Title: Mouse lung 3 hours after Bothrops jararaca venom versus saline

Mice were injected with Bothrops jararaca venom or with saline, and whole lungs were collected 3 hours after venom. Bothrops venoms contain metalloproteinases, serine proteases and phospholipases A2 that cause hemorrhage, consumption of clotting factors and a strong inflammatory response, with injury extending to distant organs such as the lung.

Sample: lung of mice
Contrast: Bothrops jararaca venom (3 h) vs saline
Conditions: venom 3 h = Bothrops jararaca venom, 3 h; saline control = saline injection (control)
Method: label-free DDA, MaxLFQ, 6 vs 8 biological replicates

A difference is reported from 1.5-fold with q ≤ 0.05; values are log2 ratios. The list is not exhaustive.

Of 2758 proteins compared, 31 were higher and 19 lower in “venom 3 h” than in “saline control”.

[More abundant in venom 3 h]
Cathelicidin antimicrobial peptide (Camp)  +2.2, 5/5 agree
Inhibitor of nuclear factor kappa-B kinase subunit beta (Ikbkb)  +2.1, 3/3 agree
Neutrophilic granule protein (Ngp)  +1.7, 6/6 agree
Myeloblastin (Prtn3)  +1.7, 6/6 agree
Neutrophil cytosol factor 1 (Ncf1)  +1.6, 5/5 agree
Myeloperoxidase (Mpo)  +1.6, 6/6 agree
Cathepsin G (Ctsg)  +1.4, 6/6 agree
Matrix metalloproteinase-9 (Mmp9)  +1.4, 6/6 agree
Neutrophil elastase (Elane)  +1.4, 6/6 agree
Pro-cathepsin H (Ctsh)  +1.4, 3/3 agree
Protein S100-A8 (S100a8)  +1.3, 6/6 agree
Protein S100-A9 (S100a9)  +1.2, 6/6 agree
Thioredoxin (Txn)  +1.1, 6/6 agree
RNA-binding protein FUS (Fus)  +1.1, 6/6 agree
Neutrophil cytosol factor 4 (Ncf4)  +1.0, 6/6 agree
Chitinase-like protein 3 (Chil3)  +1.0, 6/6 agree
Neutrophil cytosol factor 2 (Ncf2)  +1.0, 4/4 agree
Isoaspartyl peptidase/L-asparaginase (Asrgl1)  +0.9, 3/3 agree
Ubiquitin recognition factor in ER-associated degradation protein 1 (Ufd1)  +0.9, 4/4 agree
LIM domain-containing protein 1 (Limd1)  +0.9, 5/5 agree
Semaphorin-7A (Sema7a)  +0.8, 6/6 agree
Myosin light polypeptide 6 (Myl6)  +0.8, 6/6 agree
ATP-binding cassette sub-family F member 2 (Abcf2)  +0.7, 5/5 agree
Integrin beta-2 (Itgb2)  +0.7, 5/6 agree
Basement membrane-specific heparan sulfate proteoglycan core protein (Hspg2)  +0.7, 6/6 agree
Extracellular superoxide dismutase [Cu-Zn] (Sod3)  +0.6, 6/6 agree
Large ribosomal subunit protein uL5 (Rpl11)  +0.6, 6/6 agree
Muscleblind-like protein 1 (Mbnl1)  +0.6, 4/4 agree
Rho GDP-dissociation inhibitor 2 (Arhgdib)  +0.6, 5/6 agree
Transthyretin (Ttr)  +0.6, 5/5 agree
Ubiquitin-conjugating enzyme E2 K (Ube2k)  +0.6, 4/4 agree

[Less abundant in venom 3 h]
U4/U6 small nuclear ribonucleoprotein Prp3 (Prpf3)  -2.1, 2/2 agree
H-2 class I histocompatibility antigen, D-B alpha chain (H2-D1)  -1.4, 3/3 agree
Antithrombin-III (Serpinc1)  -1.3, 6/6 agree
Apolipoprotein C-I (Apoc1)  -1.1, 4/4 agree
Leukocyte elastase inhibitor A (Serpinb1a)  -1.0, 6/6 agree
Apolipoprotein A-I (Apoa1)  -0.9, 6/6 agree
H-2 class II histocompatibility antigen, E-S beta chain (H2-Eb1)  -0.9, 5/5 agree
Cullin-2 (Cul2)  -0.8, 4/4 agree
ADP-ribosyl cyclase/cyclic ADP-ribose hydrolase 1 (Cd38)  -0.8, 4/4 agree
Immunity-related GTPase family M protein 2 (Irgm2)  -0.8, 5/5 agree
cAMP-regulated phosphoprotein 19 (Arpp19)  -0.8, 3/3 agree
Pregnancy zone protein (Pzp)  -0.7, 6/6 agree
Nuclear pore complex protein Nup155 (Nup155)  -0.7, 6/6 agree
Programmed cell death protein 10 (Pdcd10)  -0.6, 6/6 agree
Claudin-18 (Cldn18)  -0.6, 6/6 agree
Alpha-2-antiplasmin (Serpinf2)  -0.6, 6/6 agree
GDP-L-fucose synthase (Gfus)  -0.6, 3/3 agree
Serine hydroxymethyltransferase, cytosolic (Shmt1)  -0.6, 5/5 agree

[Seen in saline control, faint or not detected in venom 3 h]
Autophagy protein 5 (Atg5)  8/8 replicates

Most of the increases are neutrophil proteins, including granule proteases (Mpo, Elane, Prtn3, Ctsg), antimicrobial proteins (Camp, Ngp, S100a8, S100a9), Mmp9, integrin beta-2 and the NADPH oxidase subunits Ncf1, Ncf2 and Ncf4, so they largely reflect neutrophils entering the lung rather than changed expression by lung cells. Among the decreases, the plasma protease inhibitors antithrombin-III and alpha-2-antiplasmin fit consumption of coagulation and fibrinolysis regulators during venom-induced coagulopathy.